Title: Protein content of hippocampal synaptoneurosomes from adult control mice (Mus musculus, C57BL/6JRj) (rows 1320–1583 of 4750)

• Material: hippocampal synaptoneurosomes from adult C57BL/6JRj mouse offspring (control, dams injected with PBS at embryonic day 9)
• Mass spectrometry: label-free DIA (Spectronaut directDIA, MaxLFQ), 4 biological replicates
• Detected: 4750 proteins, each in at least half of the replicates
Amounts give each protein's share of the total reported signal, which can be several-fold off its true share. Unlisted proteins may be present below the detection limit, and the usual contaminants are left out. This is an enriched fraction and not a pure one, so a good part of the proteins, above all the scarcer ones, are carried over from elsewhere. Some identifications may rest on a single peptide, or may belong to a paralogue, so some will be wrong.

1320. Acaa1a (3-ketoacyl-CoA thiolase A, peroxisomal) [Q921H8]  94 ppm, usual location: peroxisome
1321. Crtac1 (Cartilage acidic protein 1) [Q8R555]  94 ppm, usual location: secreted and extracellular space
1322. Ddx17 (Probable ATP-dependent RNA helicase DDX17) [Q501J6]  94 ppm, usual location: nucleus and nucleolus
1323. Nucb1 (Nucleobindin-1) [Q02819]  94 ppm, usual location: Golgi and cytoplasm
1324. Ndufa3 (NADH dehydrogenase [ubiquinone] 1 alpha subcomplex subunit 3) [Q9CQ91]  94 ppm, usual location: mitochondrion
1325. Kcnd2 (A-type voltage-gated potassium channel KCND2) [Q9Z0V2]  94 ppm, usual location: cell membrane and cell projection
1326. Mtfr1l (Mitochondrial fission regulator 1-like) [Q9CWE0]  94 ppm, usual location: mitochondrion
1327. Twf1 (Twinfilin-1) [Q91YR1]  93 ppm, usual location: cytoplasm and cytoskeleton
1328. Rab11fip5 (Rab11 family-interacting protein 5) [Q8R361]  93 ppm, usual location: cytoplasm and recycling endosome membrane
1329. Gfra2 (GDNF family receptor alpha-2) [O08842]  93 ppm, usual location: cell membrane
1330. Tm9sf3 (Transmembrane 9 superfamily member 3) [Q9ET30]  93 ppm, usual location: membrane
1331. Arhgap39 (Rho GTPase-activating protein 39) [P59281]  93 ppm, usual location: nucleus
1332. Rab24 (Ras-related protein Rab-24) [P35290]  93 ppm, usual location: cytoplasm and cytosol
1333. Scrg1 (Scrapie-responsive protein 1) [O88745]  93 ppm, usual location: secreted
1334. Atp9a (Probable phospholipid-transporting ATPase IIA) [O70228]  93 ppm, usual location: early endosome membrane and recycling endosome membrane
1335. Cacnb1 (Voltage-dependent L-type calcium channel subunit beta-1) [Q8R3Z5]  93 ppm, usual location: cell membrane and sarcolemma
1336. Dagla (Diacylglycerol lipase-alpha) [Q6WQJ1]  93 ppm, usual location: cell membrane and cell projection
1337. Cxadr (Coxsackievirus and adenovirus receptor homolog) [P97792]  93 ppm, usual location: cell membrane and basolateral cell membrane
1338. Svip (Small VCP/p97-interacting protein) [Q3UZP4]  93 ppm, usual location: membrane and smooth endoplasmic reticulum membrane
1339. Ehd3 (EH domain-containing protein 3) [Q9QXY6]  92 ppm, usual location: recycling endosome membrane and cell membrane
1340. Atp13a1 (Endoplasmic reticulum transmembrane helix translocase) [Q9EPE9]  92 ppm, usual location: endoplasmic reticulum
1341. Ampd2 (AMP deaminase 2) [Q9DBT5]  92 ppm
1342. Emc1 (ER membrane protein complex subunit 1) [Q8C7X2]  92 ppm, usual location: endoplasmic reticulum
1343. Lrrc8a (Volume-regulated anion channel subunit LRRC8A) [Q80WG5]  92 ppm, usual location: cell membrane and lysosome
1344. Adgrl3 (Adhesion G protein-coupled receptor L3) [Q80TS3]  92 ppm, usual location: cell membrane and postsynaptic cell membrane
1345. Fxr2 (RNA-binding protein FXR2) [Q9WVR4]  92 ppm, usual location: cytoplasm and cytoplasmic ribonucleoprotein granule
1346. Iscu (Iron-sulfur cluster assembly enzyme ISCU) [Q9D7P6]  92 ppm, usual location: mitochondrion
1347. Camk1d (Calcium/calmodulin-dependent protein kinase type 1D) [Q8BW96]  92 ppm, usual location: cytoplasm and nucleus
1348. Thsd7a (Thrombospondin type-1 domain-containing protein 7A) [Q69ZU6]  91 ppm, usual location: cell membrane and cell projection
1349. Rpl22 (Large ribosomal subunit protein eL22) [P67984]  91 ppm, usual location: cytoplasm
1350. Yme1l1 (ATP-dependent zinc metalloprotease YME1L1) [O88967]  91 ppm, usual location: mitochondrion
1351. Ghitm (Growth hormone-inducible transmembrane protein) [Q91VC9]  91 ppm, usual location: mitochondrion
1352. Arhgef4 (Rho guanine nucleotide exchange factor 4) [Q7TNR9]  91 ppm, usual location: cytoplasm
1353. Nt5c3a (Cytosolic 5'-nucleotidase 3A) [Q9D020]  91 ppm, usual location: cytoplasm
1354. Tbc1d24 (TBC1 domain family member 24) [Q3UUG6]  91 ppm, usual location: cell membrane and cytoplasm
1355. Drg2 (Developmentally-regulated GTP-binding protein 2) [Q9QXB9]  91 ppm, usual location: nucleus and cytoplasm
1356. Erp29 (Endoplasmic reticulum resident protein 29) [P57759]  91 ppm, usual location: endoplasmic reticulum and melanosome
1357. Csrp1 (Cysteine and glycine-rich protein 1) [P97315]  91 ppm, usual location: nucleus
1358. Psat1 (Phosphoserine aminotransferase) [Q99K85]  91 ppm
1359. Rpl21 (Large ribosomal subunit protein eL21) [O09167]  90 ppm, usual location: cytoplasm and cytosol
1360. Rpl24 (Large ribosomal subunit protein eL24) [Q8BP67]  90 ppm, usual location: cytoplasm
1361. Kiaa1671 (Uncharacterized protein KIAA1671) [Q8BRV5]  90 ppm
1362. Epdr1 (Mammalian ependymin-related protein 1) [Q99M71]  90 ppm, usual location: lysosome and secreted
1363. Rpl9 (Large ribosomal subunit protein uL6) [P51410]  90 ppm, usual location: cytoplasm
1364. Sorcs2 (VPS10 domain-containing receptor SorCS2) [Q9EPR5]  90 ppm, usual location: cell membrane and cell projection
1365. Pip4k2a (Phosphatidylinositol 5-phosphate 4-kinase type-2 alpha) [O70172]  90 ppm, usual location: cell membrane and nucleus
1366. Pi4k2a (Phosphatidylinositol 4-kinase type 2-alpha) [Q2TBE6]  90 ppm, usual location: Golgi and membrane raft
1367. Gprc5b (G-protein coupled receptor family C group 5 member B) [Q923Z0]  90 ppm, usual location: cell membrane and cytoplasmic vesicle membrane
1368. Prkca (Protein kinase C alpha type) [P20444]  90 ppm, usual location: cytoplasm and cell membrane
1369. Iglon5 (IgLON family member 5) [Q8HW98]  90 ppm, usual location: secreted
1370. FAM120A (Constitutive coactivator of PPAR-gamma-like protein 1) [Q6A0A9]  90 ppm, usual location: cytoplasm and cell membrane
1371. Ppm1e (Protein phosphatase 1E) [Q80TL0]  90 ppm, usual location: nucleus and cytoplasm
1372. Kif1a (Kinesin-like protein KIF1A) [P33173]  89 ppm, usual location: cytoplasm and cytoskeleton
1373. Eva1a (Protein eva-1 homolog A) [Q91WM6]  89 ppm, usual location: endoplasmic reticulum and lysosome
1374. Rpl19 (Large ribosomal subunit protein eL19) [P84099]  89 ppm, usual location: cytoplasm
1375. Acan (Aggrecan core protein) [Q61282]  89 ppm, usual location: secreted and extracellular space
1376. Mrpl18 (Large ribosomal subunit protein uL18m) [Q9CQL5]  89 ppm, usual location: mitochondrion
1377. Me2 (NAD-dependent malic enzyme, mitochondrial) [Q99KE1]  89 ppm, usual location: mitochondrion
1378. Tecr (Very-long-chain enoyl-CoA reductase) [Q9CY27]  89 ppm, usual location: endoplasmic reticulum
1379. Dpysl5 (Dihydropyrimidinase-related protein 5) [Q9EQF6]  89 ppm, usual location: cytoplasm
1380. Pvalb (Parvalbumin alpha) [P32848]  89 ppm
1381. Acot1 (Acyl-coenzyme A thioesterase 1) [O55137]  89 ppm, usual location: cytoplasm and cytosol
1382. Pdk2 ([Pyruvate dehydrogenase (acetyl-transferring)] kinase isozyme 2, mitochondrial) [Q9JK42]  89 ppm, usual location: mitochondrion
1383. Fabp3 (Fatty acid-binding protein, heart) [P11404]  89 ppm, usual location: cytoplasm
1384. Rpl23a (Large ribosomal subunit protein uL23) [P62751]  89 ppm, usual location: cytoplasm and nucleus
1385. Sorbs1 (Sorbin and SH3 domain-containing protein 1) [Q62417]  89 ppm, usual location: cell junction and adherens junction
1386. Frrs1l (DOMON domain-containing protein FRRS1L) [B1AXV0]  89 ppm, usual location: cell membrane and synapse
1387. Alg2 (Alpha-1,3/1,6-mannosyltransferase ALG2) [Q9DBE8]  88 ppm, usual location: endoplasmic reticulum
1388. Cdc42bpa (Serine/threonine-protein kinase MRCK alpha) [Q3UU96]  88 ppm, usual location: cytoplasm and cell projection
1389. Slc25a1 (Tricarboxylate transport protein, mitochondrial) [Q8JZU2]  88 ppm, usual location: mitochondrion
1390. Mrpl24 (Large ribosomal subunit protein uL24m) [Q9CQ06]  88 ppm, usual location: mitochondrion
1391. Cyb5r1 (NADH-cytochrome b5 reductase 1) [Q9DB73]  88 ppm, usual location: membrane
1392. Cisd2 (CDGSH iron-sulfur domain-containing protein 2) [Q9CQB5]  88 ppm, usual location: endoplasmic reticulum and mitochondrion
1393. Pacsin2 (Protein kinase C and casein kinase substrate in neurons protein 2) [Q9WVE8]  88 ppm, usual location: cytoplasm and cytoskeleton
1394. Rab9a (Ras-related protein Rab-9A) [Q9R0M6]  88 ppm, usual location: cell membrane and endoplasmic reticulum
1395. Ttyh3 (Protein tweety homolog 3) [Q6P5F7]  88 ppm, usual location: cell membrane
1396. Hagh (Hydroxyacylglutathione hydrolase, mitochondrial) [Q99KB8]  88 ppm, usual location: mitochondrion and cytoplasm
1397. Hcn1 (Potassium/sodium hyperpolarization-activated cyclic nucleotide-gated channel 1) [O88704]  88 ppm, usual location: cell membrane
1398. Pdp1 ([Pyruvate dehydrogenase [acetyl-transferring]]-phosphatase 1, mitochondrial) [Q3UV70]  88 ppm, usual location: mitochondrion
1399. Iqsec3 (IQ motif and SEC7 domain-containing protein 3) [Q3TES0]  88 ppm, usual location: cytoplasm and postsynaptic density
1400. Ppp1cc (Serine/threonine-protein phosphatase PP1-gamma catalytic subunit) [P63087]  88 ppm, usual location: cytoplasm and nucleus
1401. Taldo1 (Transaldolase) [Q93092]  88 ppm, usual location: nucleus and cytoplasm
1402. Aurkc (Aurora kinase C) [O88445]  88 ppm, usual location: nucleus and chromosome
1403. Dgke (Diacylglycerol kinase epsilon) [Q9R1C6]  87 ppm, usual location: membrane and cytoplasm
1404. Psmd5 (26S proteasome non-ATPase regulatory subunit 5) [Q8BJY1]  87 ppm
1405. Prkar1a (cAMP-dependent protein kinase type I-alpha regulatory subunit) [Q9DBC7]  87 ppm, usual location: cell membrane
1406. Tpp2 (Tripeptidyl-peptidase 2) [Q64514]  87 ppm, usual location: cytoplasm and nucleus
1407. Ccdc177 (Coiled-coil domain-containing protein 177) [Q3UHB8]  87 ppm
1408. Atp2c1 (Calcium-transporting ATPase type 2C member 1) [Q80XR2]  87 ppm, usual location: Golgi
1409. Trappc14 (Trafficking protein particle complex subunit 14) [Q3UTZ3]  87 ppm, usual location: cytoplasm and cytoskeleton
1410. Srsf3 (Serine/arginine-rich splicing factor 3) [P84104]  87 ppm, usual location: nucleus and cytoplasm
1411. Brsk2 (Serine/threonine-protein kinase BRSK2) [Q69Z98]  87 ppm, usual location: cytoplasm and cytoskeleton
1412. Mep1b (Meprin A subunit beta) [Q61847]  87 ppm, usual location: cell membrane and secreted
1413. Neo1 (Neogenin) [P97798]  87 ppm, usual location: cell membrane
1414. Timm22 (Mitochondrial import inner membrane translocase subunit Tim22) [Q9CQ85]  87 ppm, usual location: mitochondrion
1415. Ddx6 (Probable ATP-dependent RNA helicase DDX6) [P54823]  87 ppm, usual location: cytoplasm and p-body
1416. Cox20 (Cytochrome c oxidase assembly protein COX20, mitochondrial) [Q9D7J4]  87 ppm, usual location: mitochondrion
1417. Bag6 (Large proline-rich protein BAG6) [Q9Z1R2]  87 ppm, usual location: cytoplasm and cytosol
1418. Afdn (Afadin) [Q9QZQ1]  87 ppm, usual location: cell junction and adherens junction
1419. Clpp (ATP-dependent Clp protease proteolytic subunit, mitochondrial) [O88696]  86 ppm, usual location: mitochondrion
1420. Ppp2r5c (Serine/threonine-protein phosphatase 2A 56 kDa regulatory subunit gamma isoform) [Q60996]  86 ppm, usual location: nucleus and chromosome
1421. Slc17a6 (Vesicular glutamate transporter 2) [Q8BLE7]  86 ppm, usual location: cytoplasmic vesicle and secretory vesicle
1422. Vti1b (Vesicle transport through interaction with t-SNAREs homolog 1B) [O88384]  86 ppm, usual location: early endosome membrane and late endosome membrane
1423. Itm2c (Integral membrane protein 2C) [Q91VK4]  86 ppm, usual location: lysosome and cell membrane
1424. GOLGA7B (Golgin subfamily A member 7B) [Q9D428]  86 ppm, usual location: cell membrane and Golgi
1425. Actn4 (Alpha-actinin-4) [P57780]  86 ppm, usual location: nucleus and cytoplasm
1426. Actn2 (Alpha-actinin-2) [Q9JI91]  86 ppm, usual location: cytoplasm and myofibril
1427. Gsto1 (Glutathione S-transferase omega-1) [O09131]  86 ppm, usual location: cytoplasm and cytosol
1428. Agrn (Agrin) [A2ASQ1]  86 ppm, usual location: synapse and cell membrane
1429. Chmp1b1/Chmp1b2 (Charged multivesicular body protein 1B1) [Q99LU0]  86 ppm, usual location: cytoplasm and cytosol
1430. Dync1i2 (Cytoplasmic dynein 1 intermediate chain 2) [O88487]  86 ppm, usual location: cytoplasm and cytoskeleton
1431. Vps11 (Vacuolar protein sorting-associated protein 11 homolog) [Q91W86]  85 ppm, usual location: late endosome membrane and lysosome
1432. Tmem9b (Transmembrane protein 9B) [Q9JJR8]  85 ppm, usual location: lysosome and early endosome membrane
1433. Nrbp2 (Nuclear receptor-binding protein 2) [Q91V36]  85 ppm, usual location: cytoplasm
1434. Rasgrf2 (Ras-specific guanine nucleotide-releasing factor 2) [P70392]  85 ppm, usual location: cytoplasm and cell membrane
1435. Plpbp (Pyridoxal phosphate homeostasis protein) [Q9Z2Y8]  85 ppm
1436. Ca4 (Carbonic anhydrase 4) [Q64444]  85 ppm, usual location: cell membrane
1437. Pdia4 (Protein disulfide-isomerase A4) [P08003]  85 ppm, usual location: endoplasmic reticulum and melanosome
1438. Inpp4a (Inositol polyphosphate-4-phosphatase type I A) [Q9EPW0]  85 ppm, usual location: early endosome membrane and recycling endosome membrane
1439. Sars1 (Serine--tRNA ligase, cytoplasmic) [P26638]  85 ppm, usual location: cytoplasm and nucleus
1440. Cat (Catalase) [P24270]  85 ppm, usual location: peroxisome
1441. Psmd3 (26S proteasome non-ATPase regulatory subunit 3) [P14685]  85 ppm
1442. Pls3 (Plastin-3) [Q99K51]  85 ppm, usual location: cytoplasm
1443. Wdr37 (WD repeat-containing protein 37) [Q8CBE3]  85 ppm, usual location: cytoplasm and nucleus
1444. Eif3a (Eukaryotic translation initiation factor 3 subunit A) [P23116]  85 ppm, usual location: cytoplasm and cytoskeleton
1445. Mlf2 (Myeloid leukemia factor 2) [Q99KX1]  85 ppm, usual location: cytoplasm and nucleus
1446. Appl1 (DCC-interacting protein 13-alpha) [Q8K3H0]  84 ppm, usual location: early endosome membrane and nucleus
1447. Ranbp1 (Ran-specific GTPase-activating protein) [P34022]  84 ppm
1448. Nbea (Neurobeachin) [Q9EPN1]  84 ppm, usual location: membrane and endomembrane system
1449. Lxn (Latexin) [P70202]  84 ppm, usual location: cytoplasm
1450. Pmpcb (Mitochondrial-processing peptidase subunit beta) [Q9CXT8]  84 ppm, usual location: mitochondrion
1451. Mrs2 (Magnesium transporter MRS2 homolog, mitochondrial) [Q5NCE8]  84 ppm, usual location: mitochondrion
1452. Agpat1 (1-acyl-sn-glycerol-3-phosphate acyltransferase alpha) [O35083]  84 ppm, usual location: endoplasmic reticulum
1453. Slc27a1 (Long-chain fatty acid transport protein 1) [Q60714]  84 ppm, usual location: cell membrane and mitochondrion
1454. Fmnl1 (Formin-like protein 1) [Q9JL26]  84 ppm, usual location: cytoplasm and cell membrane
1455. Grhpr (Glyoxylate reductase/hydroxypyruvate reductase) [Q91Z53]  84 ppm
1456. Mgll (Monoglyceride lipase) [O35678]  83 ppm, usual location: cytoplasm and cytosol
1457. Dync1li2 (Cytoplasmic dynein 1 light intermediate chain 2) [Q6PDL0]  83 ppm, usual location: cytoplasm and cytoskeleton
1458. Timm23 (Mitochondrial import inner membrane translocase subunit Tim23) [Q9WTQ8]  83 ppm, usual location: mitochondrion
1459. Bckdha (2-oxoisovalerate dehydrogenase subunit alpha, mitochondrial) [P50136]  83 ppm, usual location: mitochondrion
1460. Gde1 (Glycerophosphodiester phosphodiesterase 1) [Q9JL56]  83 ppm, usual location: cell membrane and cytoplasmic vesicle membrane
1461. Mrps30 (Large ribosomal subunit protein mL65) [Q9D0G0]  83 ppm, usual location: mitochondrion
1462. Ptprn2 (Receptor-type tyrosine-protein phosphatase N2) [P80560]  83 ppm, usual location: cytoplasmic vesicle and secretory vesicle membrane
1463. Copb2 (Coatomer subunit beta') [O55029]  83 ppm, usual location: cytoplasm and cytosol
1464. Gpr37l1 (G-protein coupled receptor 37-like 1) [Q99JG2]  82 ppm, usual location: cell membrane and cell projection
1465. Eif4h (Eukaryotic translation initiation factor 4H) [Q9WUK2]  82 ppm, usual location: cytoplasm and perinuclear region
1466. Eprs1 (Bifunctional glutamate/proline--tRNA ligase) [Q8CGC7]  82 ppm, usual location: cytoplasm and cytosol
1467. Vma21 (Vacuolar ATPase assembly integral membrane protein Vma21) [Q78T54]  82 ppm, usual location: endoplasmic reticulum and cytoplasmic vesicle
1468. Hsd17b8 ((3R)-3-hydroxyacyl-CoA dehydrogenase) [P50171]  82 ppm, usual location: mitochondrion
1469. Acap1 (Arf-GAP with coiled-coil, ANK repeat and PH domain-containing protein 1) [Q8K2H4]  82 ppm, usual location: recycling endosome membrane
1470. Syt5 (Synaptotagmin-5) [Q9R0N5]  82 ppm, usual location: cytoplasmic vesicle and secretory vesicle
1471. Cacna1a (Voltage-dependent P/Q-type calcium channel subunit alpha-1A) [P97445]  82 ppm, usual location: cell membrane
1472. Prmt8 (Protein arginine N-methyltransferase 8) [Q6PAK3]  82 ppm, usual location: cell membrane
1473. Cplx1 (Complexin-1) [P63040]  82 ppm, usual location: cytoplasm and cytosol
1474. Dgkz (Diacylglycerol kinase zeta) [Q80UP3]  82 ppm, usual location: nucleus and cytoplasm
1475. Elfn1 (Protein ELFN1) [Q8C8T7]  81 ppm, usual location: membrane and cell projection
1476. Tpp1 (Tripeptidyl-peptidase 1) [O89023]  81 ppm, usual location: lysosome and melanosome
1477. Qdpr (Dihydropteridine reductase) [Q8BVI4]  81 ppm
1478. Prune1 (Exopolyphosphatase PRUNE1) [Q8BIW1]  81 ppm, usual location: cytoplasm and nucleus
1479. Sorcs3 (VPS10 domain-containing receptor SorCS3) [Q8VI51]  81 ppm, usual location: cell membrane and synaptic cell membrane
1480. Dnajc16 (DnaJ homolog subfamily C member 16) [Q80TN4]  81 ppm, usual location: endoplasmic reticulum
1481. Ube2k (Ubiquitin-conjugating enzyme E2 K) [P61087]  81 ppm, usual location: cytoplasm
1482. Sar1b (Small COPII coat GTPase SAR1B) [Q9CQC9]  81 ppm, usual location: endoplasmic reticulum and Golgi
1483. Vat1l (Synaptic vesicle membrane protein VAT-1 homolog-like) [Q80TB8]  81 ppm
1484. Mpp3 (MAGUK p55 subfamily member 3) [O88910]  81 ppm, usual location: apical cell membrane and cell membrane
1485. Prkce (Protein kinase C epsilon type) [P16054]  81 ppm, usual location: cytoplasm and cytoskeleton
1486. Prickle2 (Prickle-like protein 2) [Q80Y24]  81 ppm, usual location: nucleus
1487. Srgap3 (SLIT-ROBO Rho GTPase-activating protein 3) [Q812A2]  81 ppm
1488. Lancl1 (Glutathione S-transferase LANCL1) [O89112]  81 ppm, usual location: cytoplasm and cell membrane
1489. Adcy1 (Adenylate cyclase type 1) [O88444]  81 ppm, usual location: membrane and cell membrane
1490. Pllp (Plasmolipin) [Q9DCU2]  80 ppm, usual location: membrane and cell membrane
1491. Acadvl (Very long-chain specific acyl-CoA dehydrogenase, mitochondrial) [P50544]  80 ppm, usual location: mitochondrion
1492. Abcg2 (Broad substrate specificity ATP-binding cassette transporter ABCG2) [Q7TMS5]  80 ppm, usual location: cell membrane and apical cell membrane
1493. Ccdc136 (Coiled-coil domain-containing protein 136) [Q3TVA9]  80 ppm, usual location: cytoplasmic vesicle and secretory vesicle
1494. Atxn2l (Ataxin-2-like protein) [Q7TQH0]  80 ppm, usual location: membrane and cytoplasm
1495. Astn1 (Astrotactin-1) [Q61137]  80 ppm, usual location: cell membrane and perikaryon
1496. Dhrs7 (Dehydrogenase/reductase SDR family member 7) [Q9CXR1]  80 ppm, usual location: endoplasmic reticulum
1497. Cyth3 (Cytohesin-3) [O08967]  80 ppm, usual location: cytoplasm and cytosol
1498. Syn3 (Synapsin-3) [Q8JZP2]  80 ppm, usual location: cytoplasmic vesicle and secretory vesicle
1499. Xpo7 (Exportin-7) [Q9EPK7]  80 ppm, usual location: cytoplasm and nucleus
1500. Actr1a (Alpha-centractin) [P61164]  80 ppm, usual location: cytoplasm and cytoskeleton
1501. Eif4b (Eukaryotic translation initiation factor 4B) [Q8BGD9]  80 ppm
1502. Cep170b (Centrosomal protein of 170 kDa protein B) [Q80U49]  80 ppm, usual location: cytoplasm and cytoskeleton
1503. Myh14 (Myosin-14) [Q6URW6]  80 ppm
1504. Psmb1 (Proteasome subunit beta type-1) [O09061]  80 ppm, usual location: cytoplasm and nucleus
1505. Psmd4 (26S proteasome non-ATPase regulatory subunit 4) [O35226]  79 ppm
1506. Tpm1 (Tropomyosin alpha-1 chain) [P58771]  79 ppm, usual location: cytoplasm and cytoskeleton
1507. Asphd2 (Aspartate beta-hydroxylase domain-containing protein 2) [Q80VP9]  79 ppm, usual location: membrane
1508. Strn (Striatin) [O55106]  79 ppm, usual location: cytoplasm and membrane
1509. Tmem245 (Transmembrane protein 245) [B1AZA5]  79 ppm, usual location: membrane
1510. Mrpl21 (Large ribosomal subunit protein bL21m) [Q9D1N9]  79 ppm, usual location: mitochondrion
1511. Timm10b (Mitochondrial import inner membrane translocase subunit Tim10 B) [Q9WV96]  79 ppm, usual location: mitochondrion
1512. Tspan18 (Tetraspanin-18) [Q80WR1]  79 ppm, usual location: membrane
1513. Pdk1 ([Pyruvate dehydrogenase (acetyl-transferring)] kinase isozyme 1, mitochondrial) [Q8BFP9]  79 ppm, usual location: mitochondrion
1514. Cul5 (Cullin-5) [Q9D5V5]  79 ppm, usual location: nucleus
1515. Pak3 (Serine/threonine-protein kinase PAK 3) [Q61036]  79 ppm, usual location: cytoplasm
1516. Arf2 (ADP-ribosylation factor 2) [Q8BSL7]  79 ppm, usual location: Golgi
1517. Tom1 (Target of Myb1 membrane trafficking protein) [O88746]  79 ppm, usual location: cytoplasm and endosome membrane
1518. Nisch (Nischarin) [Q80TM9]  78 ppm, usual location: cell membrane and cytoplasm
1519. Rock2 (Rho-associated protein kinase 2) [P70336]  78 ppm, usual location: cytoplasm and cell membrane
1520. Daam2 (Disheveled-associated activator of morphogenesis 2) [Q80U19]  78 ppm
1521. Rtcb (RNA-splicing ligase RtcB homolog) [Q99LF4]  78 ppm, usual location: nucleus and cytoplasm
1522. Clybl (Citramalyl-CoA lyase, mitochondrial) [Q8R4N0]  78 ppm, usual location: mitochondrion
1523. Ddx39b (Spliceosome RNA helicase Ddx39b) [Q9Z1N5]  78 ppm, usual location: nucleus and cytoplasm
1524. Itsn2 (Intersectin-2) [Q9Z0R6]  78 ppm, usual location: cytoplasm
1525. Vars1 (Valine--tRNA ligase) [Q9Z1Q9]  78 ppm
1526. Ppp2r5b (Serine/threonine-protein phosphatase 2A 56 kDa regulatory subunit beta isoform) [Q6PD28]  78 ppm, usual location: cytoplasm
1527. Cd82 (CD82 antigen) [P40237]  78 ppm, usual location: cell membrane and cytoplasmic vesicle
1528. Prkcsh (Glucosidase 2 subunit beta) [O08795]  78 ppm, usual location: endoplasmic reticulum
1529. Stub1 (E3 ubiquitin-protein ligase CHIP) [Q9WUD1]  78 ppm, usual location: cytoplasm and nucleus
1530. Dtnb (Dystrobrevin beta) [O70585]  78 ppm, usual location: cytoplasm and postsynaptic density
1531. Lrrc59 (Leucine-rich repeat-containing protein 59) [Q922Q8]  78 ppm, usual location: microsome membrane and endoplasmic reticulum
1532. H3-5/H3-3a (Histone H3.3C) [P02301]  78 ppm, usual location: nucleus and chromosome
1533. Cntn4 (Contactin-4) [Q69Z26]  78 ppm, usual location: cell membrane and secreted
1534. Smim12 (Small integral membrane protein 12) [Q78RX3]  78 ppm, usual location: membrane
1535. Rab3gap2 (Rab3 GTPase-activating protein non-catalytic subunit) [Q8BMG7]  77 ppm, usual location: cytoplasm and endoplasmic reticulum
1536. Smap1 (Stromal membrane-associated protein 1) [Q91VZ6]  77 ppm, usual location: cell membrane
1537. Tln2 (Talin-2) [Q71LX4]  77 ppm, usual location: cytoplasm and cell junction
1538. Dclk2 (Serine/threonine-protein kinase DCLK2) [Q6PGN3]  77 ppm, usual location: cytoplasm and cytoskeleton
1539. Rhot2 (Mitochondrial Rho GTPase 2) [Q8JZN7]  77 ppm, usual location: mitochondrion
1540. Snx2 (Sorting nexin-2) [Q9CWK8]  77 ppm, usual location: early endosome membrane and cell projection
1541. Elob (Elongin-B) [P62869]  77 ppm, usual location: nucleus
1542. Fxyd6 (FXYD domain-containing ion transport regulator 6) [Q9D164]  77 ppm, usual location: cell membrane
1543. Armc1 (Armadillo repeat-containing protein 1) [Q9D7A8]  77 ppm, usual location: cytoplasm and mitochondrion
1544. Gnl1 (Guanine nucleotide-binding protein-like 1) [P36916]  77 ppm
1545. Vps4a (Vacuolar protein sorting-associated protein 4A) [Q8VEJ9]  77 ppm, usual location: late endosome membrane and midbody
1546. Dhcr7 (7-dehydrocholesterol reductase) [O88455]  77 ppm, usual location: endoplasmic reticulum
1547. Chchd2 (Coiled-coil-helix-coiled-coil-helix domain-containing protein 2) [Q9D1L0]  77 ppm, usual location: nucleus and mitochondrion
1548. Plcl2 (Inactive phospholipase C-like protein 2) [Q8K394]  77 ppm, usual location: cytoplasm
1549. Actr3b (Actin-related protein 3B) [Q641P0]  77 ppm, usual location: cytoplasm and cytoskeleton
1550. Coq3 (Ubiquinone biosynthesis O-methyltransferase, mitochondrial) [Q8BMS4]  76 ppm, usual location: mitochondrion
1551. Nck2 (Cytoplasmic protein NCK2) [O55033]  76 ppm, usual location: cytoplasm and endoplasmic reticulum
1552. Psma6 (Proteasome subunit alpha type-6) [Q9QUM9]  76 ppm, usual location: cytoplasm and nucleus
1553. Tmem30a (Cell cycle control protein 50A) [Q8VEK0]  76 ppm, usual location: membrane and cell membrane
1554. Exoc4 (Exocyst complex component 4) [O35382]  76 ppm, usual location: midbody and midbody ring
1555. Atcay (Caytaxin) [Q8BHE3]  76 ppm, usual location: cell projection and axon
1556. Pcyox1 (Prenylcysteine oxidase 1) [Q9CQF9]  76 ppm, usual location: lysosome
1557. Hnrnpa2b1 (Heterogeneous nuclear ribonucleoproteins A2/B1) [O88569]  76 ppm, usual location: nucleus and nucleoplasm
1558. Eif4g2 (Eukaryotic translation initiation factor 4 gamma 2) [Q62448]  76 ppm
1559. Sft2d2 (Vesicle transport protein SFT2B) [Q8VD57]  76 ppm, usual location: membrane
1560. Cyld (Ubiquitin carboxyl-terminal hydrolase CYLD) [Q80TQ2]  76 ppm, usual location: cytoplasm and perinuclear region
1561. Ssr4 (Translocon-associated protein subunit delta) [Q62186]  76 ppm, usual location: endoplasmic reticulum
1562. Ace (Angiotensin-converting enzyme) [P09470]  76 ppm, usual location: cell membrane and cytoplasm
1563. Bub1 (Mitotic checkpoint serine/threonine-protein kinase BUB1) [O08901]  76 ppm, usual location: nucleus and chromosome
1564. H1-3 (Histone H1.3) [P43277]  76 ppm, usual location: nucleus and chromosome
1565. Isca2 (Iron-sulfur cluster assembly 2 homolog, mitochondrial) [Q9DCB8]  76 ppm, usual location: mitochondrion
1566. Wdr47 (WD repeat-containing protein 47) [Q8CGF6]  76 ppm, usual location: cytoplasm and cytoskeleton
1567. Arhgap32 (Rho GTPase-activating protein 32) [Q811P8]  76 ppm, usual location: postsynaptic density and cell projection
1568. Prkcd (Protein kinase C delta type) [P28867]  75 ppm, usual location: cytoplasm and perinuclear region
1569. Mccc1 (Methylcrotonoyl-CoA carboxylase subunit alpha, mitochondrial) [Q99MR8]  75 ppm, usual location: mitochondrion
1570. Itm2b (Integral membrane protein 2B) [O89051]  75 ppm, usual location: Golgi and cell membrane
1571. Vcl (Vinculin) [Q64727]  75 ppm, usual location: cell membrane and cell junction
1572. Dusp3 (Dual specificity protein phosphatase 3) [Q9D7X3]  75 ppm, usual location: nucleus and cytoplasm
1573. Sv2c (Synaptic vesicle glycoprotein 2C) [Q69ZS6]  75 ppm, usual location: cytoplasmic vesicle and secretory vesicle
1574. Opa3 (Optic atrophy 3 protein homolog) [Q505D7]  75 ppm, usual location: mitochondrion
1575. Rab4a (Ras-related protein Rab-4A) [P56371]  75 ppm, usual location: membrane and cytoplasm
1576. Stk39 (STE20/SPS1-related proline-alanine-rich protein kinase) [Q9Z1W9]  75 ppm, usual location: cytoplasm and nucleus
1577. Ndufaf4 (NADH dehydrogenase [ubiquinone] 1 alpha subcomplex assembly factor 4) [Q9D1H6]  75 ppm, usual location: mitochondrion and membrane
1578. Kiaa0513 (Uncharacterized protein KIAA0513) [Q8R0A7]  75 ppm
1579. Itgb8 (Integrin beta-8) [Q0VBD0]  75 ppm, usual location: cell membrane
1580. Ptgr3 (Prostaglandin reductase-3) [Q8BGC4]  75 ppm, usual location: peroxisome
1581. Faf2 (FAS-associated factor 2) [Q3TDN2]  75 ppm, usual location: cytoplasm and lipid droplet
1582. Vps9d1 (VPS9 domain-containing protein 1) [Q8C190]  75 ppm
1583. Hexb (Beta-hexosaminidase subunit beta) [P20060]  74 ppm, usual location: lysosome and cytoplasmic vesicle